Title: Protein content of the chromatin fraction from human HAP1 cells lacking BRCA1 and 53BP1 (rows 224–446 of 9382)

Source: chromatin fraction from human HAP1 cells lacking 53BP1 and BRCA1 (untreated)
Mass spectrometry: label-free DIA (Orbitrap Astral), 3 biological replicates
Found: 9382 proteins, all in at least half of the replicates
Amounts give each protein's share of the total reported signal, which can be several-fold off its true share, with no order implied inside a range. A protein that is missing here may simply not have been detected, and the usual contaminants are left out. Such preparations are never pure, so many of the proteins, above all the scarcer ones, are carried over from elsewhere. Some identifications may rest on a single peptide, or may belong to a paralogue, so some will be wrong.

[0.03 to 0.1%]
Gene name	Accession	Annotated in
ACAT1	P24752	mitochondrion
AIFM1	O95831	mitochondrion and cytoplasm
AK2	P54819	mitochondrion
ALDH18A1	P54886	mitochondrion
APRT	P07741	cytoplasm
ARF4	P18085	Golgi and membrane
ARHGDIA	P52565	cytoplasm
ATP2A2	P16615	endoplasmic reticulum and sarcoplasmic reticulum membrane
ATP5F1B	P06576	mitochondrion
BCLAF1	Q9NYF8	cytoplasm and nucleus
BSG	P35613	melanosome and cell membrane
CACYBP	Q9HB71	nucleus and cytoplasm
CALR	P27797	endoplasmic reticulum and cytoplasm
CALU	O43852	endoplasmic reticulum and Golgi
CAND1	Q86VP6	cytoplasm and nucleus
CAPRIN1	Q14444	cytoplasm and cytoplasmic ribonucleoprotein granule
CAPZA1	P52907	cytoplasm and cytoskeleton
CAPZA2/CAPZA1	P47755	
CCT3	P49368	cytoplasm
CCT5	P48643	cytoplasm and cytoskeleton
CCT6A/CCT6B	P40227	cytoplasm
CCT7	Q99832	cytoplasm
CKAP4	Q07065	endoplasmic reticulum and cell membrane
CLTC	Q00610	cytoplasmic vesicle membrane and membrane
CLTCL1/CLTC	P53675	cytoplasmic vesicle membrane and membrane
CSE1L	P55060	cytoplasm and nucleus
CTSD	P07339	lysosome and melanosome
CYCS	P99999	mitochondrion
DDB1	Q16531	cytoplasm and nucleus
DDOST	P39656	endoplasmic reticulum
DDT	P30046	cytoplasm
DDX1	Q92499	nucleus and cytoplasm
DDX10	Q13206	cytoplasm and nucleus
DDX39B	Q13838	nucleus and cytoplasm
DDX50/DDX21	Q9BQ39	nucleus and nucleolus
DHX9	Q08211	nucleus and nucleoplasm
DLAT	P10515	mitochondrion
DNAJB4	Q9UDY4	cytoplasm and cell membrane
DPYSL2	Q16555	cytoplasm and cytosol
EEF1B2	P24534	
EEF1D	P29692	nucleus
EFTUD2	Q15029	nucleus
EIF2S1	P05198	cytoplasm and stress granule
EIF2S3	P41091	cytoplasm and cytosol
EIF3G	O75821	cytoplasm and nucleus
EIF4B	P23588	
EIF4G1	Q04637	cytoplasm and nucleus
EIF6	P56537	cytoplasm and nucleus
ELAVL2/ELAVL1	Q12926	
ELOB	Q15370	nucleus
ERP29	P30040	endoplasmic reticulum and melanosome
ETF1	P62495	cytoplasm
ETFA	P13804	mitochondrion
ETFB	P38117	mitochondrion
FAU	P62861	cytoplasm and nucleus
FBLL1/FBL	A6NHQ2	nucleus and nucleolus
FEN1	P39748	nucleus and nucleolus
FH	P07954	mitochondrion and cytoplasm
FUBP1	Q96AE4	nucleus
FUS/TAF15	P35637	nucleus
FYN/YES1/LYN/…	P06241	cytoplasm and nucleus
G3BP1	Q13283	cytoplasm and cytosol
GANAB	Q14697	endoplasmic reticulum and Golgi
GAPDHS/GAPDH	O14556	cytoplasm
GDI1/GDI2	P31150	cytoplasm and Golgi
GNAI2/GNAI3/GNAO1/…	P04899	cytoplasm and cytoskeleton
GOT2	P00505	mitochondrion and cell membrane
GRPEL1	Q9HAV7	mitochondrion
HADH	Q16836	mitochondrion
HADHB	P55084	mitochondrion and endoplasmic reticulum
HDAC1/HDAC2	Q13547	nucleus
HINT1	P49773	cytoplasm and nucleus
HMGA1	P17096	nucleus and chromosome
HMGB2	P26583	nucleus and chromosome
HMGB3	O15347	nucleus and chromosome
HMGN1	P05114	nucleus and cytoplasm
HNRNPF	P52597	nucleus and nucleoplasm
HNRNPUL2	Q1KMD3	nucleus
HSPA1A/HSPA1B	P0DMV8	cytoplasm and nucleus
IDH3A	P50213	mitochondrion
IDH3G	P51553	mitochondrion
IGF2BP1	Q9NZI8	nucleus and cytoplasm
IMPDH2	P12268	cytoplasm and nucleus
KHSRP	Q92945	nucleus and cytoplasm
LAMP1	P11279	lysosome and endosome membrane
LAP3	P28838	cytoplasm
LCP1/PLS3/PLS1	P13796	cytoplasm and cytoskeleton
LRPPRC	P42704	mitochondrion and nucleus
LSM8	O95777	nucleus
MARCKS	P29966	cell membrane and cytoplasm
MCM2	P49736	nucleus and chromosome
MCM3	P25205	nucleus and chromosome
MCM7	P33993	nucleus and chromosome
MDH1	P40925	cytoplasm and cytosol
MDN1	Q9NU22	nucleus and nucleolus
MTA2	O94776	nucleus
MTHFD1	P11586	cytoplasm
MYH9/MYH10	P35579	cytoplasm and cytoskeleton
MYL6B/MYL6	P14649	
NACA	E9PAV3	cytoplasm and nucleus
NAP1L1/NAP1L4	P55209	nucleus and melanosome
NASP	P49321	cytoplasm and nucleus
NEFL/NEFM/VIM/…	P07196	cell projection and axon
NOLC1	Q14978	nucleus and nucleolus
NOP56	O00567	nucleus and nucleolus
NUDC	Q9Y266	cytoplasm and cytoskeleton
NUDT21	O43809	nucleus and cytoplasm
NUTF2	P61970	cytoplasm and cytosol
OGDH/OGDHL	Q02218	mitochondrion and nucleus
OLA1	Q9NTK5	cytoplasm and nucleus
P4HB	P07237	endoplasmic reticulum and melanosome
PA2G4	Q9UQ80	cytoplasm and nucleus
PABPC4	Q13310	cytoplasm
PABPN1/BCL2L2	Q86U42	nucleus and cytoplasm
PAFAH1B2	P68402	cytoplasm
PAICS	P22234	
PALD1	Q9ULE6	cytoplasm and cytosol
PDCD5	O14737	
PDIA4	P13667	endoplasmic reticulum and melanosome
PFN2	P35080	cytoplasm and cytoskeleton
PGAM1	P18669	
PGD	P52209	cytoplasm
PGRMC1	O00264	microsome membrane and smooth endoplasmic reticulum membrane
PHF5A	Q7RTV0	nucleus
POLD1	P28340	nucleus
PPIAL4H/PPIAL4D/PPIA/…	A0A075B767	cytoplasm
PPP1CA	P62136	cytoplasm and nucleus
PRDX4	Q13162	cytoplasm and endoplasmic reticulum
PRDX5	P30044	mitochondrion and cytoplasm
PRDX6	P30041	cytoplasm and lysosome
PRKDC	P78527	nucleus and nucleolus
PRPF19	Q9UMS4	nucleus and nucleoplasm
PRPF8	Q6P2Q9	nucleus
PSAT1	Q9Y617	
PSIP1	O75475	nucleus
PSMA4	P25789	cytoplasm and nucleus
PSMA5	P28066	cytoplasm and nucleus
PSMA7	O14818	cytoplasm and nucleus
PSME1	Q06323	
PTBP1	P26599	nucleus
PTBP3/PTBP1	O95758	
PUF60	Q9UHX1	nucleus
RAB11A/RAB11B	P62491	cell membrane and endosome membrane
RAB1A/RAB1B	P62820	Golgi and endoplasmic reticulum
RAB8A/RAB1A/RAB8B/…	P61006	cell membrane and Golgi
RAC2/RAC3/RAC1	P15153	cytoplasm
RAD23A/RAD23B	P54725	nucleus
RALY	Q9UKM9	nucleus
RANBP1	P43487	
RAP1A	P62834	cell membrane and cytoplasm
RBM4B/RBM4	Q9BQ04	nucleus and nucleolus
RCC2	Q9P258	nucleus and nucleolus
RPL13A	P40429	cytoplasm
RPL14	P50914	cytoplasm
RPL17	P18621	cytoplasm
RPL18A	Q02543	cytoplasm
RPL19	P84098	cytoplasm
RPL21	P46778	cytoplasm and cytosol
RPL24	P83731	cytoplasm
RPL28	P46779	cytoplasm
RPL30	P62888	cytoplasm
RPL36A/RPL36AL	P83881	cytoplasm
RPL38	P63173	cytoplasm
RPL5	P46777	cytoplasm and nucleus
RPN1	P04843	endoplasmic reticulum and melanosome
RPS13	P62277	cytoplasm and nucleus
RRM2	P31350	cytoplasm and nucleus
RSF1	Q96T23	nucleus
RSL1D1	O76021	nucleus and nucleolus
RUVBL1	Q9Y265	nucleus and nucleoplasm
SAFB	Q15424	nucleus
SCO1	O75880	mitochondrion
SERBP1	Q8NC51	cytoplasm and nucleus
SERPINH1	P50454	endoplasmic reticulum
SF3A1	Q15459	nucleus
SF3A3	Q12874	nucleus
SF3B1	O75533	nucleus
SF3B2	Q13435	nucleus
SF3B3	Q15393	nucleus
SLC25A3	Q00325	mitochondrion
SND1	Q7KZF4	cytoplasm and nucleus
SNRNP200	O75643	nucleus
SNRNP70	P08621	nucleus and nucleoplasm
SNRPA1	P09661	nucleus
SNRPD2	P62316	cytoplasm and cytosol
SNU13	P55769	nucleus and nucleolus
SOD1	P00441	cytoplasm and nucleus
SRM	P19623	
SRP14	P37108	cytoplasm
SRSF1	Q07955	cytoplasm and nucleus
SRSF9	Q13242	nucleus
SSB	P05455	nucleus
SSR1	P43307	endoplasmic reticulum
SSRP1	Q08945	nucleus and nucleolus
ST13/ST13P4	P50502	cytoplasm
STRAP	Q9Y3F4	cytoplasm and nucleus
SUMO3/SUMO2	P55854	cytoplasm and nucleus
SUPT16H	Q9Y5B9	nucleus and chromosome
TALDO1	P37837	nucleus and cytoplasm
TARDBP	Q13148	nucleus and cytoplasm
TBCA	O75347	cytoplasm and cytoskeleton
TCP1	P17987	cytoplasm and cytosol
TFRC	P02786	cell membrane and melanosome
THRAP3	Q9Y2W1	nucleus and nucleoplasm
TMEM109	Q9BVC6	nucleus and endoplasmic reticulum
TMEM33	P57088	endoplasmic reticulum and melanosome
TMX1	Q9H3N1	endoplasmic reticulum and mitochondrion
TOMM70	O94826	mitochondrion
TPM4	P67936	cytoplasm and cytoskeleton
TRA2B	P62995	nucleus
TRIM28	Q13263	nucleus
TUBB8B/TUBB4A/TUBB/…	A6NNZ2	cytoplasm and cytoskeleton
TXN	P10599	nucleus and cytoplasm
TXNDC5	Q8NBS9	endoplasmic reticulum
TXNRD1	Q16881	cytoplasm and nucleus
UBE2I	P63279	nucleus and cytoplasm
UCHL1	P09936	cytoplasm and endoplasmic reticulum
VAT1	Q99536	cytoplasm and mitochondrion
VDAC1	P21796	mitochondrion and cell membrane
VDAC2	P45880	mitochondrion and membrane
YWHAB	P31946	cytoplasm and melanosome
YWHAG	P61981	cytoplasm and cytosol
ZNF324	O75467	nucleus